## Felis catus ILF2 DZF domain-containing protein [A0A337RWC2]

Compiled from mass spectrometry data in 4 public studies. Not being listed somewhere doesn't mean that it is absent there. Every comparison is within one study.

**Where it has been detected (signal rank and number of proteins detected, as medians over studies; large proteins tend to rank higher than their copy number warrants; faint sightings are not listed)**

renal medulla — rank 610 of 2400 (1 study)
renal cortex — rank 830 of 2600 (1 study)
blood serum — rank 710 of 1600 (1 study)
oocytes — rank 1000 of 3200 (1 study)
connective tissue — rank 1100 of 1800 (1 study)